Lipids of wild-type mouse small intestine (positive-mode LC-MS/MS) [1-244 of 734]

Whole small intestine from young adult male wild-type C57BL/6J mice was profiled by reversed-phase lipidomics in positive ion mode. This mode captures phosphatidylcholines, sphingomyelins, neutral glycerolipids such as di- and triacylglycerols, and cholesteryl esters.

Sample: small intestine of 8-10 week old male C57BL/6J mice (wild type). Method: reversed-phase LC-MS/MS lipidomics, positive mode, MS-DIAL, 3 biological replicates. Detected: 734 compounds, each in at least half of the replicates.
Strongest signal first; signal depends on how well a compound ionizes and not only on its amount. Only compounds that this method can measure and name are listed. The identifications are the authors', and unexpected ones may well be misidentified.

PC 16:0_18:2; PC 18:0_18:2; PC 16:0_20:4; PC 16:0_18:1; PC 18:1_18:2; LPC 16:0; PC 16:0_16:0; PC 18:0_20:4; SM 18:1;O2/16:0; PC 16:0_22:6; LPC 18:0; PC 16:0_20:5; PC 18:2_18:2; TG 16:0_18:1_18:2; PE 18:0_18:2; TG 16:0_18:2_18:2; PE 18:0_20:4; PC 18:0_18:1; PC 16:0_22:5.
TG 18:1_18:1_18:2; PC 18:0_22:6; TG 18:1_18:2_18:2; TG 16:0_16:0_18:2; DG 16:0_18:2; TG 16:0_18:1_18:1; PI 38:4; PE 18:0_22:6; PC 18:0_20:3; LPE 18:0; PC 18:0_20:5; TG 16:0_16:0_18:1; TG 18:0_18:1_18:2; TG 18:1_18:2_18:3; PE 16:0_18:2; PC 18:2_20:4; DG 16:0_18:1; PC 18:1_20:5; DG 18:0_18:2.
PC 16:1_18:2; DG 18:1_18:2; PC 16:0_16:1; PE 16:0_22:6; LPC 18:2; DG 18:2_18:2; PE P-16:0/22:6; PC 18:2_22:6; PC O-34:3; PE 18:1_18:2; LPC 18:1; DG 18:0_18:1; TG 16:0_16:1_18:2; PC 16:0_18:0; PE P-16:0/20:4; SM 18:1;O2/24:0; PC 17:0_18:2; PC 38:4; PE 16:0_20:4.
PI 36:4; SM 18:1;O2/24:1; TG 14:0_16:0_18:0; PE 18:0_20:5; CE 18:2; PE 16:0_22:5; PC 20:1_18:2; Cer 18:1;O2/16:0; PI 34:2; PS 18:0_18:2; LPE 16:0; TG 16:0_18:0_18:1; PC 16:0_18:3; DG 16:0_16:0; PE 18:1_22:6; PE P-18:0/22:6; PS 18:0_18:1; PC O-34:1; PI 36:2.
PS 18:0_22:6; PE 18:0_18:1; PC 18:1_22:6; SM 34:0;O2; TG 16:0_18:2_22:6; TG 18:1_20:1_18:2; PE P-18:0/20:4; PC 18:0_22:5; Cer 18:1;O2/24:1; PC 15:0_20:5; PE 18:0_20:3; PE P-16:0/22:5; PI 38:5; TG 14:0_16:0_18:2; TG 16:0_18:2_18:3; SM 17:1;O2/16:0; PC 18:2_20:5; LPE 18:1; PC O-36:5.
PC 38:2; PC 36:5; PC 14:0_16:0; CAR 16:0; PC 19:0_18:2; TG 18:0_18:1_18:1; TG 14:0_16:0_18:1; PC O-36:4; SM 38:1;O2; PE O-40:6; BMP 22:6_22:6; PC O-39:2; DG 18:0_20:4; DG 16:0_18:0; TG 20:1_18:2_18:2; SM 40:1;O2; LPE O-16:1; PC 34:1; PC O-32:0.
DG 18:1_20:1; PG 16:0_18:1; PC O-38:5; HexCer 18:0;O3/24:1;O; PC 14:0_18:2; PC O-34:2; SM 18:1;O2/22:0; Cer 18:1;O2/24:0; TG 16:0_16:0_18:0; SM 34:0;O3; SM 18:1;O2/24:2; DG 18:1_18:1; PE 16:0_18:1; TG 16:0_16:1_18:1; PC 38:6; PC 36:4; CL 36:4_36:4; TG 18:1_18:2_22:6; PC 40:7.
TG 18:2_18:2_22:6; PC 36:2; PI 36:3; PE P-20:1/18:2; PC 34:2; CAR 18:0; TG 14:0_18:2_18:2; PS 18:0_20:3; HexCer 18:0;O3/16:0;O; PC 15:0_18:2; PE 18:0_22:5; PC 33:1; DG 16:0_16:1; PC O-38:7; PI 38:3; PE 18:2_18:2; PS 38:4; PC 17:0_20:4; PC O-32:1.
TG 16:0_18:1_22:6; DG 18:2_22:6; CL 36:3_36:4; DG 18:0_20:1; TG 18:0_20:1_18:2; PE P-18:1/22:6; PC 35:3; SM 34:1;O2; PC 32:0; LPE O-18:1; TG 16:0_18:2_20:5; PI 40:6; PI 38:6; PC O-38:6; PC 18:1_22:5; CE 18:1; PC 35:1; PC 39:5; DG 16:0_22:6.
PC 31:0; PS 40:5; TG 18:2_18:2_18:3; LPE 18:2; TG 16:0_18:0_20:3; PC 15:0_16:0; PE O-38:1; Cer 18:1;O2/22:0; TG 18:0_18:2_22:6; HexCer 18:0;O3/24:0;O; DG 22:1_18:2; PE 36:5; PC 36:1; PE P-22:1/20:4; PE 20:1_18:2; PI 34:1; DG O-20:0/18:2; PC O-40:0; PE 38:6.
PC 38:3; PC 24:0_18:2; PE P-16:0/18:1; TG 14:0_16:0_16:0; DG 20:1_18:2; PC 16:0_17:0; Cholesterol; PC 39:4; TG 18:0_18:2_20:4; SM 34:1;O3; PE P-18:1/22:5; PC 36:6; PC O-38:0; DG 22:0_18:2; PE P-18:0/22:5; PC 18:0_22:4; PC 38:1; TG 16:0_16:0_22:6; SM 18:2;O2/16:0.
LPE 20:4; TG 16:0_16:0_16:0; LPC 20:4; HexCer 18:0;O3/22:0;O; DG O-18:0/18:2; PC 34:4; PE 40:1; DG 16:0_18:3; DG 18:0_20:3; DG O-20:0/22:6; Cer 18:1;O2/23:0; PE 40:8; PE 40:4; SM 41:1;O2; DG O-18:0_16:0; DG O-20:0/16:0; DG 16:0_20:4; PE P-24:1/18:2; HexCer 18:1;O2/16:0;O.
DG O-18:0/22:6; TG 16:0_17:0_18:2; Cer 18:1;O2/26:4; TG 16:0_18:1_22:5; LPC 17:0; BMP 18:2_22:6; DG 18:1_20:5; PE P-16:0/18:2; PC O-40:7; DG O-18:0_18:1; PC 44:12; PC 40:6; TG 17:0_18:1_18:2; CAR 18:1; PE P-16:0/22:4; PS 40:4.

Phosphatidylcholines dominate, led by PC 16:0_18:2 and PC 18:0_18:2, which reflects the high linoleate content of a chow diet. Many triacylglycerols and diacylglycerols rich in 18:1 and 18:2 appear near the top, consistent with absorption and re-esterification of dietary fat by enterocytes.